Title: Uncharacterized protein (NAPG) in Gallus gallus

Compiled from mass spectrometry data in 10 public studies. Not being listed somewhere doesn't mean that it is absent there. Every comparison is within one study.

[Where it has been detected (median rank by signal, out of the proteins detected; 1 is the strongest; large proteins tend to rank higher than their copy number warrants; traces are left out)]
* brain [#800 of 6300 (1 study)]
* embryonic fibroblasts [#860 of 2300 (1 study)]
* midbrain [#1600 of 5800 (1 study)]
* bursa of Fabricius (Gallus gallus with Reticuloendotheliosis virus) [#1600 of 5600 (1 study)]
* liver [#2400 of 5300 (1 study)]
* chondrogenic micromass culture [#2600 of 5900 (1 study)]
* DT40 cells [#2500 of 5100 (2 studies, 2300 to 2700)]

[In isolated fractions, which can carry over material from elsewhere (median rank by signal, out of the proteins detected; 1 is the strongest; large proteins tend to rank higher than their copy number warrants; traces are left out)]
* pectoralis major muscle, sarcoplasmic reticulum [#440 of 1700 (1 study)]
* DT40 cells, chromatin [#1200 of 5700 (1 study)]

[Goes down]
* day 6 vs day 1 of chondrogenic culture [chondrogenic micromass cultures from chicken embryonic limb bud chondroprogenitor cells]: 2.2x (n=3)

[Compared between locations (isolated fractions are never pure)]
* migrasomes (collagen) vs cell body [Gallus gallus embryo cells]: 1.9x higher (n=3)